**Zea mays LOC103631988 (polyribonucleotide nucleotidyltransferase) [A0A1D6HT50]**

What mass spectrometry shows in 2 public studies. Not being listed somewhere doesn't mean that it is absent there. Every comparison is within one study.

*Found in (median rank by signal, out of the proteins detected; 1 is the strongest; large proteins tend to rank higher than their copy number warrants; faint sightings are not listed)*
leaf  rank 730 of 1400 (2 studies, 580 to 870)

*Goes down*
PEG osmotic stress vs control in tolerant line, in leaves of popcorn maize seedlings of the osmotic-tolerant inbred line 1824-2: 1.6x (n=3)
PEG osmotic stress vs control in sensitive line, in leaves of popcorn maize seedlings of the osmotic-sensitive inbred line 1877-3: 2.8x (n=3)